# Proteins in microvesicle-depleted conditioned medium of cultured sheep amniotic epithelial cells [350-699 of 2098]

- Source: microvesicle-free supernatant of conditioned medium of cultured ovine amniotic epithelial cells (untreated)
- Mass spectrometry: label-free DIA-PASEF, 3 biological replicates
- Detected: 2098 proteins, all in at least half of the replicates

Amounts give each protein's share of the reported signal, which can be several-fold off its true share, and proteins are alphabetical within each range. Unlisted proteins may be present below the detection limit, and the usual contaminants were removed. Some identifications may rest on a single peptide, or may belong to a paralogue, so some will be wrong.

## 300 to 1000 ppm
gene,accession,name
A0A6P3TH07,A0A6P3TH07,
ACTR2,A0A6P3YGL4,Actin-related protein 2
APOA1BP,A0A836AMC3,NAD(P)H-hydrate epimerase
CAST,Q95208,Calpastatin
CMPK1,A0A6P3E4Z3,UMP-CMP kinase
CSTB,Q10994,Cystatin-B
CTSL,Q10991,Procathepsin L
EIF3J,A0A836ACT0,Eukaryotic translation initiation factor 3 subunit J
env,A0A223HHF1,Envelope glycoprotein
FH,C5IWV1,"Fumarate hydratase, mitochondrial"
HBB/HBBC,P02075,Hemoglobin subunit beta
ITGB1,B0FYY4,Integrin beta-1
JEQ12_000127,A0A6P3DYK1,Proteasome subunit beta
JEQ12_000475,A0A836AD49,Nexilin
JEQ12_000514,A0A836APA9,Calcium-activated chloride channel regulator 1
JEQ12_000684,A0A6P3E497,F-actin-capping protein subunit alpha
JEQ12_000784,A0A6P3DZG3,Histone H2B
JEQ12_000810,A0A836AM15,Extracellular matrix protein 1
JEQ12_000851,A0A6P3YGV7,Protein S100-A10
JEQ12_000901,A0A6P3DZN7,Protein S100
JEQ12_000904,A0A6P3E767,Protein S100
JEQ12_000905,A0A6P3ENL8,Protein S100-A14
JEQ12_000906,A0A6P3EFJ7,Protein S100-A13
JEQ12_000959,A0A836AIX1,Farnesyl pyrophosphate synthase
JEQ12_001131,A0A836D8J5,4-trimethylaminobutyraldehyde dehydrogenase
JEQ12_001313,A0A6P3E032,"Discoidin, CUB and LCCL domain-containing protein 2"
JEQ12_001512,A0A6P3E512,Cystatin fetuin-B-type domain-containing protein
JEQ12_001807,A0A6P7DBN4,Uncharacterized protein
JEQ12_001909,A0A836AQS6,Collagen alpha-1(VI) chain
JEQ12_001972,A0A836D7Y8,Biotinidase
JEQ12_002179,A0A835ZXC6,proteasome endopeptidase complex
JEQ12_002242,A0A6P3CX48,Large ribosomal subunit protein uL23
JEQ12_002322,A0A836D045,Collagen IV NC1 domain-containing protein
JEQ12_002520,A0A835ZVK9,N-sulphoglucosamine sulphohydrolase
JEQ12_002706,A0A6P7EIR5,Synaptic vesicle membrane protein VAT-1 homolog
JEQ12_002743,A0A835ZWJ0,Voltage-gated delayed rectifier potassium channel KCNH4
JEQ12_002765,A0A836AA00,IF rod domain-containing protein
JEQ12_002867,A0A836A142,Aminopeptidase
JEQ12_002945,A0A836AAB0,Nucleoside diphosphate kinase
JEQ12_003383,A0A6P7EJ36,Clathrin heavy chain
JEQ12_003562,A0A6P3E8J6,Transforming growth factor beta
JEQ12_003693,A0A836CYG4,"Procollagen-lysine,2-oxoglutarate 5-dioxygenase 1"
JEQ12_003918,A0A836CYN9,Sulfhydryl oxidase
JEQ12_003942,A0A835ZZY2,Actin-related protein 2/3 complex subunit 5
JEQ12_003979,A0A6P7D1P2,Neudesin
JEQ12_004583,A0A836A7V3,Glutathione synthetase
JEQ12_004667,A0A835ZWV0,14-3-3 domain-containing protein
JEQ12_004726,A0A835ZV30,Exportin-2
JEQ12_004856,A0A6P3E9I3,Coactosin-like protein
JEQ12_004929,A0A6P3EJC9,Vacuolar protein sorting-associated protein 35
JEQ12_004949,A0A835ZT49,RRM domain-containing protein
JEQ12_005039,A0A6P3YLJ2,Cadherin domain-containing protein
JEQ12_005177,A0A6P3E9Q2,Xaa-Pro dipeptidase
JEQ12_005362,A0A835ZUM9,Platelet-activating factor acetylhydrolase IB subunit alpha1
JEQ12_005405,A0A6P7EWN3,Ig-like domain-containing protein
JEQ12_005925,A0A835ZSQ9,Neural cell adhesion molecule 1
JEQ12_005953,A0A836A109,Platelet-activating factor acetylhydrolase IB subunit alpha2
JEQ12_006039,A0A835ZR90,EF-hand domain-containing protein
JEQ12_006346,A0A6P9FQL0,GTP-binding nuclear protein Ran
JEQ12_006376,A0A836A242,Small ribosomal subunit protein uS3
JEQ12_006839,A0A835ZT46,Stathmin
JEQ12_007875,A0A6P7D366,Semaphorin-7A
JEQ12_007952,A0A835ZYX2,Small ribosomal subunit protein eS28
JEQ12_008085,A0A836A1B9,Eukaryotic translation initiation factor 5
JEQ12_008321,A0A836CSP8,Tropomyosin alpha-3 chain-like
JEQ12_008339,A0A835ZNK9,26S proteasome non-ATPase regulatory subunit 6
JEQ12_008381,A0A6P3EPF2,Transketolase
JEQ12_008416,A0A6P3EC93,Putative protein-lysine deacylase ABHD14B
JEQ12_008428,A0A6P3EIS3,Uncharacterized protein
JEQ12_008469,A0A6P9FQL7,Transforming protein RhoA
JEQ12_008495,A0A835ZQ44,Collagen alpha-1(VII) chain
JEQ12_008509,A0A836A025,Microtubule-associated protein
JEQ12_008759,A0A6P7DMM3,UV excision repair protein RAD23
JEQ12_009055,A0A6P3E171,Uncharacterized protein
JEQ12_009123,A0A6P3E879,MAM domain-containing protein
JEQ12_009660,A0A6P3YG29,Uncharacterized protein
JEQ12_009677,A0A6P3E1H6,Acyl-CoA-binding protein
JEQ12_009796,A0A836D776,Isocitrate dehydrogenase [NADP]
JEQ12_009872,A0A836D5U7,Tubulin alpha chain
JEQ12_009997,A0A836AC53,SMB domain-containing protein
JEQ12_010399,A0A836CS67,Uncharacterized protein
JEQ12_010479,A0A835ZMV3,C4a anaphylatoxin
JEQ12_010495,A0A835ZT21,Dimethylargininase
JEQ12_010533,A0A836CTJ7,Ig-like domain-containing protein
JEQ12_010667,A0A836CTR7,Histone H2A
JEQ12_010695,A0A835ZPC3,H15 domain-containing protein
JEQ12_010803,A0A836CTT8,Thioredoxin domain-containing protein 5
JEQ12_010861,A0A6P7D971,DUF1907 domain-containing protein
JEQ12_011109,A0A835ZMR5,DNA damage-binding protein 1
JEQ12_011181,A0A6P3EDB9,Stress-induced-phosphoprotein 1
JEQ12_011187,A0A835ZRF3,peptidylprolyl isomerase
JEQ12_011213,A0A836CRQ7,ADP-ribosylation factor-like protein 2
JEQ12_011227,A0A836CV14,Calpain-1 catalytic subunit
JEQ12_011319,A0A835ZN07,Glutathione S-transferase
JEQ12_011511,A0A6P7DB31,Retinol-binding protein
JEQ12_011641,A0A835ZLC5,non-specific serine/threonine protein kinase
JEQ12_011642,A0A835ZQ21,Collagen alpha-1(XVII) chain
JEQ12_011646,A0A6P7DBE0,Glutathione S-transferase omega
JEQ12_011905,A0A836CQZ0,Desmoglein-1
JEQ12_011907,A0A836CQW3,Cadherin domain-containing protein
JEQ12_012011,A0A8N7XJ64,ATP synthase subunit alpha
JEQ12_012020,A0A6P3TG72,Haloacid dehalogenase-like hydrolase domain-containing protein 2
JEQ12_012235,A0A6P7DG59,Glycerol-3-phosphate phosphatase
JEQ12_012287,A0A6P3YTK2,"Heat shock protein 75 kDa, mitochondrial"
JEQ12_012498,A0A835ZMR8,Major vault protein
JEQ12_012814,A0A835ZS84,Polypeptide N-acetylgalactosaminyltransferase
JEQ12_012854,A0A835ZJV1,AT-rich interactive domain-containing protein 4B
JEQ12_012929,A0A835ZJZ8,Serglycin
JEQ12_012959,A0A835ZK16,Prosaposin
JEQ12_013170,A0A835ZS07,Acid ceramidase
JEQ12_013304,A0A835ZH84,Actin-related protein 2/3 complex subunit
JEQ12_013506,A0A836AHX8,"Spectrin alpha chain, non-erythrocytic 1"
JEQ12_013800,A0A836D393,Glutathione reductase
JEQ12_013859,A0A6P3E766,Macrophage-capping protein
JEQ12_013986,A0A836AIN9,Epithelial cell adhesion molecule
JEQ12_014356,A0A836D7R3,IF rod domain-containing protein
JEQ12_014575,A0A836AL69,Prolow-density lipoprotein receptor-related protein 1
JEQ12_014739,A0A6P3TF14,Endoplasmin
JEQ12_014795,A0A836A8P0,Myosin-9
JEQ12_015023,A0A836AI18,Parathymosin
JEQ12_015043,A0A836D5M0,CD9 antigen
JEQ12_015265,A0A836AM67,Gamma-tubulin complex component 6
JEQ12_015491,A0A836A518,Neuronal cell adhesion molecule
JEQ12_015648,A0A836AIB6,Proteasome subunit alpha type
JEQ12_015652,A0A836D6F9,Inhibin beta A chain
JEQ12_015747,A0A6P3E495,Myotrophin
JEQ12_015832,A0A836D6M1,Zyxin
JEQ12_016091,A0A6P3E5F6,6-phosphogluconolactonase
JEQ12_016260,A0A6P7E1M0,Peroxiredoxin-2
JEQ12_016353,A0A836AFV6,Glucosidase 2 subunit beta
JEQ12_016513,A0A836A635,Lamin-B2
JEQ12_016619,A0A6P7E407,PDZ and LIM domain protein 7
JEQ12_016891,A0A836A974,Cadherin domain-containing protein
JEQ12_016907,A0A836AD51,Glucosamine-6-phosphate isomerase
JEQ12_017115,A0A836AGA6,Calpastatin
JEQ12_017161,A0A6P3EA32,Large ribosomal subunit protein uL6
JEQ12_017167,A0A6P3TEE5,Annexin
JEQ12_017302,A0A836AE92,Cytosol aminopeptidase
JEQ12_017318,A0A6P3THN6,Superoxide dismutase [Cu-Zn]
JEQ12_017395,A0A6P7E990,Uncharacterized protein
JEQ12_017557,A0A836AER1,Heterogeneous nuclear ribonucleoprotein D0
JEQ12_017638,A0A836D0Z4,Dihydropteridine reductase
JEQ12_017772,A0A6P3YMG4,Tubulin-specific chaperone A
JEQ12_017814,A0A6P3E779,small monomeric GTPase
JEQ12_017985,A0A836A0H9,Inactive ribonuclease-like protein 10
JEQ12_018285,A0A836A120,ATPase family gene 2 protein homolog B
JEQ12_018325,A0A6P3EG85,Proteasome subunit alpha type
JEQ12_018625,A0A836ACW3,Phosphoacetylglucosamine mutase
JEQ12_018633,A0A6P3YEL1,CSD domain-containing protein
JEQ12_018888,A0A835ZZR4,Costars family protein ABRACL
JEQ12_018984,A0A6P3EH93,T-complex protein 1 subunit alpha
JEQ12_019047,A0A6P3E722,Proteasome subunit beta
JEQ12_019565,A0A836ACT4,Inositol monophosphatase 1
JEQ12_019596,A0A6P7DK46,Uncharacterized protein
JEQ12_020001,A0A6P7DJX2,Uncharacterized protein
JEQ12_020134,A0A6P3EN38,SH3 domain-binding glutamic acid-rich-like protein
JEQ12_020330,A0A835ZMK0,Coagulation factor IXa
MMP13,C8BKE3,Collagenase 3
PDIA6,A0A6P3YI89,Protein disulfide-isomerase A6
PGD,P00349,"6-phosphogluconate dehydrogenase, decarboxylating"
RAB8A,C5IJ83,small monomeric GTPase
TUBA4A,C5ISA2,Tubulin alpha chain
W5PF65,W5PF65,
W5Q5R2,W5Q5R2,
W5Q958,W5Q958,
W5QEQ3,W5QEQ3,

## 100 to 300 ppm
gene name,protein id,protein
AK2,A0A6P3E230,"Adenylate kinase 2, mitochondrial"
B5AN56,B5AN56,Insulin-like growth factor-binding protein 6
CNN1,Q7YRL2,Calponin-1
CSRP2,A0A6P3E7H2,Cysteine and glycine-rich protein 2
CXCL1,O46678,Growth-regulated alpha protein
EIF6,A0A6P3TUB9,Eukaryotic translation initiation factor 6
HNRNPAB,A0A6P3E9H9,Heterogeneous nuclear ribonucleoprotein A/B
INHBA,P43032,Inhibin beta A chain
JEQ12_000415,A0A836AD08,Phosphoglucomutase-1
JEQ12_000643,A0A6P7EBK2,glutathione transferase
JEQ12_000649,A0A836APF2,Macrophage colony-stimulating factor 1
JEQ12_000866,A0A836AG96,Skin-specific protein 32
JEQ12_000984,A0A836D7I4,T-complex protein 1 subunit gamma
JEQ12_001018,A0A836APE8,Uncharacterized protein
JEQ12_001069,A0A6P3E7F4,Coatomer subunit alpha
JEQ12_001145,A0A836D8C8,CREG-like beta-barrel domain-containing protein
JEQ12_001241,A0A6P3E6F9,Amyloid-beta A4 protein
JEQ12_001314,A0A836D7U6,C1q domain-containing protein
JEQ12_001324,A0A6P7EZY2,Uncharacterized protein
JEQ12_001510,A0A6P3E6V8,Thiol proteinase inhibitor
JEQ12_001546,A0A6P3E0B5,AP-2 complex subunit mu
JEQ12_001747,A0A836A0U0,Large ribosomal subunit protein eL30
JEQ12_001910,A0A836D8W5,Collagen alpha-2(VI) chain
JEQ12_002073,A0A836A082,Vacuolar protein-sorting-associated protein 36
JEQ12_002206,A0A836CYS5,Ubiquitin carboxyl-terminal hydrolase
JEQ12_002418,A0A836A4A2,Na(+)/H(+) exchange regulatory cofactor NHE-RF
JEQ12_002505,A0A6P9FRF3,Metalloproteinase inhibitor 2
JEQ12_002567,A0A6P7EFU7,Fatty acid synthase
JEQ12_002629,A0A6P7EG00,C-type mannose receptor 2
JEQ12_002672,A0A836A0R4,Progranulin
JEQ12_002760,A0A835ZVZ1,IF rod domain-containing protein
JEQ12_002868,A0A836A502,Importin subunit beta-1
JEQ12_003208,A0A835ZX83,Serpin domain-containing protein
JEQ12_003209,A0A835ZZL2,Serpin domain-containing protein
JEQ12_003239,A0A835ZZN2,Bleomycin hydrolase
JEQ12_003479,A0A836A691,Calcium-transporting ATPase
JEQ12_003656,A0A836A504,Coagulation factor V
JEQ12_003809,A0A6P7EJT0,Guanine nucleotide-binding protein G(I)/G(S)/G(T) subunit beta-1
JEQ12_004112,A0A835ZW28,Inter-alpha-trypsin inhibitor heavy chain H2
JEQ12_004195,A0A836A572,Cubilin
JEQ12_004240,A0A836A5A7,Ribosome-binding protein 1
JEQ12_004607,A0A6P7ERU1,EF-hand domain-containing protein
JEQ12_004804,A0A836A0B1,Lysine--tRNA ligase
JEQ12_004899,A0A836CWP4,N-acetylgalactosamine-6-sulfatase
JEQ12_005017,A0A835ZU58,Adhesion G protein-coupled receptor G3
JEQ12_005238,A0A835ZWD4,Calpain small subunit 1
JEQ12_005275,A0A836CX17,Galectin
JEQ12_005301,A0A6P7ESB9,Small ribosomal subunit protein uS9
JEQ12_005323,A0A836CVR1,Latent-transforming growth factor beta-binding protein 4
JEQ12_005436,A0A6P3EJT8,Vasodilator-stimulated phosphoprotein
JEQ12_005528,A0A6P7ETC0,Apoptosis regulator BAX
JEQ12_005563,A0A6P7EX48,type I protein arginine methyltransferase
JEQ12_005802,A0A836CZR9,Ig-like domain-containing protein
JEQ12_005858,A0A835ZTG3,Catenin alpha-1
JEQ12_005967,A0A835ZZ14,Ig-like domain-containing protein
JEQ12_005976,A0A6P3EK90,Coatomer subunit delta
JEQ12_006099,A0A6P3EHS7,Large ribosomal subunit protein uL15
JEQ12_006149,A0A836A3X4,Tripeptidyl-peptidase 1
JEQ12_006426,A0A836CUX5,Reticulocalbin-1
JEQ12_006764,A0A6P3EH81,Beta-hexosaminidase
JEQ12_006933,A0A6P3ENF7,threonine--tRNA ligase
JEQ12_007143,A0A835ZZF9,Heat shock 70 kDa protein 4L
JEQ12_007493,A0A6P7D124,14-3-3 domain-containing protein
JEQ12_007709,A0A835ZXX5,Hyaluronan and proteoglycan link protein 3
JEQ12_007918,A0A835ZWZ5,Bromodomain adjacent to zinc finger domain protein 1A
JEQ12_007989,A0A6P3TB39,Fibulin-5
JEQ12_008126,A0A835ZX73,Ig mu chain C region
JEQ12_008135,A0A835ZPK4,Drebrin-like protein
JEQ12_008168,A0A836CTX0,Beta-galactosidase
JEQ12_008174,A0A835ZNE3,Programmed cell death 6-interacting protein
JEQ12_008466,A0A835ZXW3,Dystroglycan 1
JEQ12_008618,A0A6P3CX02,Ras-related protein Rab-7a
JEQ12_008703,A0A836D8K5,Alpha-1-acid glycoprotein
JEQ12_008922,A0A6P3YJ75,Dihydropyrimidinase-related protein 2
JEQ12_009084,A0A6P3E976,Phosphoserine aminotransferase
JEQ12_009432,A0A836AN97,Ankyrin and armadillo repeat-containing protein
JEQ12_009726,A0A836AE00,"60 kDa heat shock protein, mitochondrial"
JEQ12_009779,A0A836AN64,Neuropilin-2
JEQ12_009820,A0A836AKA9,Bifunctional purine biosynthesis protein ATIC
JEQ12_009972,A0A6P7DI30,Histone-binding protein RBBP4-like N-terminal domain-containing protein
JEQ12_010107,A0A836AP42,UDP-N-acetylglucosamine 4-epimerase
JEQ12_010171,A0A836D7J4,F-actin-capping protein subunit beta
JEQ12_010288,A0A835ZUS5,Ribosomal protein
JEQ12_010390,A0A6P3YP72,Protein YIPF3
JEQ12_010433,A0A835ZQ49,Phosphoglycerate kinase
JEQ12_010515,A0A835ZP30,Spliceosome RNA helicase DDX39B
JEQ12_010524,A0A835ZMX4,Ig-like domain-containing protein
JEQ12_010723,A0A835ZVZ3,Biliverdin reductase A
JEQ12_010830,A0A835ZPI9,Serine/threonine-protein kinase PRP4 homolog
JEQ12_010834,A0A836CSL2,Tubulin beta chain
JEQ12_010841,A0A835ZMA7,Serpin B6
JEQ12_011075,A0A836CSW3,Suppressor of tumorigenicity 14 protein homolog
JEQ12_011131,A0A835ZXD8,Isoaspartyl peptidase/L-asparaginase
JEQ12_011139,A0A835ZMS9,Neutral alpha-glucosidase AB
JEQ12_011179,A0A6P7D8R8,Ubiquitin thioesterase
JEQ12_011196,A0A836CRT0,Peroxiredoxin-5
JEQ12_011223,A0A6P3EK71,Ubiquitin-like protein FUBI
JEQ12_011270,A0A6P7DAQ3,small monomeric GTPase
JEQ12_011283,A0A835ZUU9,Dipeptidyl peptidase 3
JEQ12_011412,A0A6P7DAS7,Transaldolase
JEQ12_011739,A0A836CSQ6,"Ornithine aminotransferase, mitochondrial"
JEQ12_012219,A0A6P7DHY8,Small ribosomal subunit protein uS5
JEQ12_012408,A0A835ZMM2,"Cytochrome b-c1 complex subunit 2, mitochondrial"
JEQ12_012564,A0A835ZTI3,Phosphoserine phosphatase
JEQ12_012574,A0A835ZK46,Argininosuccinate lyase
JEQ12_012626,A0A6P7DEW2,Heat shock protein beta-1
JEQ12_012646,A0A836CQM9,procollagen-lysine 5-dioxygenase
JEQ12_012711,A0A6P3YP95,Actin-related protein 2/3 complex subunit
JEQ12_012930,A0A835ZLW9,"ATP-dependent RNA helicase SUPV3L1, mitochondrial"
JEQ12_013163,A0A836CSX2,Cadherin domain-containing protein
JEQ12_013217,A0A6P7DIJ7,Serine/threonine-protein phosphatase
JEQ12_013340,A0A6P7DTN8,Tubulin beta chain
JEQ12_013355,A0A836A626,UDP-N-acetylhexosamine pyrophosphorylase-like protein 1
JEQ12_013372,A0A6P7DSX4,14 kDa phosphohistidine phosphatase
JEQ12_013517,A0A836D394,Lipocalin/cytosolic fatty-acid binding domain-containing protein
JEQ12_013635,A0A836D341,14-3-3 protein theta
JEQ12_013776,A0A836AIC9,K Homology domain-containing protein
JEQ12_013780,A0A836AK26,Annexin
JEQ12_013827,A0A6P3YKL2,T-complex protein 1 subunit delta
JEQ12_013953,A0A6P7DTK7,Reticulon
JEQ12_014098,A0A6P3EA55,T-complex protein 1 subunit eta
JEQ12_014251,A0A6P3TL67,Protein phosphatase 1 regulatory subunit
JEQ12_014590,A0A836AL76,ATP synthase subunit beta
JEQ12_014602,A0A6P3E326,Uncharacterized protein
JEQ12_014611,A0A836D7Z7,Proliferation-associated protein 2G4
JEQ12_014812,A0A6P7DXK6,small monomeric GTPase
JEQ12_015116,A0A836ABE0,Galectin
JEQ12_015210,A0A6P3TKP6,Protein kinase C and casein kinase substrate in neurons protein 2
JEQ12_015285,A0A836D4N7,Arylsulfatase A
JEQ12_015431,A0A836A4X5,Semaphorin-3C
JEQ12_015497,A0A836A744,Mammalian ependymin-related protein 1
JEQ12_015690,A0A6P7E1Q5,Staphylococcal nuclease domain-containing protein
JEQ12_016073,A0A836D2L9,Gamma-interferon-inducible lysosomal thiol reductase
JEQ12_016412,A0A836AC75,Complement C3
JEQ12_016746,A0A6P3E9K2,Calponin
JEQ12_016792,A0A6P3E5W0,Heat shock 70 kDa protein 4
JEQ12_016836,A0A6P3E4S6,"Stress-70 protein, mitochondrial"
JEQ12_016871,A0A836D249,Zinc finger matrin-type protein 2
JEQ12_016930,A0A836D5U4,Amidohydrolase-related domain-containing protein
JEQ12_017190,A0A836D0S6,14-3-3 protein epsilon
JEQ12_017228,A0A836AFD1,tRNA-binding domain-containing protein
JEQ12_017264,A0A836D4G2,Alcohol dehydrogenase class-3
JEQ12_017516,A0A836D262,Cyclin-dependent kinase-like 2
JEQ12_017890,A0A6P3EEM0,Proteasome activator complex subunit 1
JEQ12_017976,A0A836ACS6,Ribonuclease A-domain domain-containing protein
JEQ12_018217,A0A836AEK8,Disintegrin and metalloproteinase domain-containing protein 10
JEQ12_018381,A0A6P7E983,Ras-related protein Rab-15
JEQ12_018556,A0A6P7E9V9,Protein GOLM2
JEQ12_018695,A0A835ZYX0,Myristoylated alanine-rich C-kinase substrate
JEQ12_018748,A0A836D0S2,Prolyl endopeptidase
JEQ12_018983,A0A6P7EDZ0,Uncharacterized protein
JEQ12_018992,A0A836CZT6,Mitogen-activated protein kinase kinase kinase 4
JEQ12_019221,A0A836A0B8,WW domain binding protein 1-like
JEQ12_019268,A0A836D0C2,DNA replication licensing factor MCM4
JEQ12_019421,A0A836D2U5,Exostosin-1
JEQ12_019860,A0A835ZK35,Sushi repeat-containing protein SRPX
JEQ12_020033,A0A835ZKF3,Ubiquitin-like modifier-activating enzyme 1
JEQ12_020186,A0A836CP85,V-type proton ATPase subunit S1
JEQ12_020298,A0A835ZG88,Iduronate 2-sulfatase
LAP3,A0A8K1EPA0,Leucine aminopeptidase 3
LOC101123553,A0A6P3ECP2,procollagen-proline 4-dioxygenase
LSM3,A0A6P3ECF8,U6 snRNA-associated Sm-like protein LSm3
ovar-MHCI-F9,Q4LBD8,MHC class I antigen
P62757,P62757,Inter-alpha-trypsin inhibitor
PAFAH1B1,A0A835ZWL6,Platelet-activating factor acetylhydrolase IB subunit alpha
Q865W0,Q865W0,Collagen I pro-alpha 2 chain
RPS8,K4P1S8,40S ribosomal protein S8
SOD2,C8BKD6,Superoxide dismutase
SRI,C7BDV7,SRI
TTR,P12303,Transthyretin
TXNDC17,C5IWT7,Thioredoxin domain-containing protein 17
UBE2N,C5IS99,Ubiquitin-conjugating enzyme
W5NT02,W5NT02,
W5P5G3,W5P5G3,
W5P5Z2,W5P5Z2,
W5PA60,W5PA60,
W5PC00,W5PC00,
W5PEL7,W5PEL7,
W5PJ67,W5PJ67,
W5PSI7,W5PSI7,
W5Q2H7,W5Q2H7,
W5Q4M3,W5Q4M3,
W5Q7N2,W5Q7N2,
W5QG01,W5QG01,